## Malate dehydrogenase (LOC100272900) in Zea mays

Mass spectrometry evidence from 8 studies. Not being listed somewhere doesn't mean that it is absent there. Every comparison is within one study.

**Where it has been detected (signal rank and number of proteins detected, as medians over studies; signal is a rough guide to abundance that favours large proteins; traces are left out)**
embryo	rank 280 of 1700 (1 study)
root	rank 490 of 2200 (3 studies, 320 to 1600)
callus	rank 420 of 1400 (1 study)
leaf	rank 490 of 1700 (1 study)
root (Zea mays with Herbaspirillum seropedicae)	rank 680 of 1000 (1 study)

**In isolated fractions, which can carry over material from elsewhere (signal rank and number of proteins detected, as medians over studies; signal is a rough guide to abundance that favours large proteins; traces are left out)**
leaf, depleted of abundant proteins	rank 450 of 2100 (1 study)

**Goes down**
PEG osmotic stress vs control in tolerant line [leaves of popcorn maize seedlings of the osmotic-tolerant inbred line 1824-2]: quantified only in Tolerant control (n=3)
low nitrogen (10% N) vs high nitrogen (100% N) [roots of popcorn inbred line L80 (low nitrogen use efficiency) at V6 stage]: quantified only in L80 high N (n=3)